**Chlorocebus sabaeus RFC1 – Replication factor C subunit 1**

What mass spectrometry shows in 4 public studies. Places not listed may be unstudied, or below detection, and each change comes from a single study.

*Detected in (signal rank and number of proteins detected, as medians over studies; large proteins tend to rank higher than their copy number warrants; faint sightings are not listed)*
COS-7 cells	rank 1900 of 7900 (1 study)
Vero E6 cells	rank 2000 of 5100 (2 studies, 1900 to 2000)
Vero E6 cells (Chlorocebus sabaeus with Severe acute respiratory syndrome coronavirus 2)	rank 2000 of 4400 (3 studies, 1300 to 2300)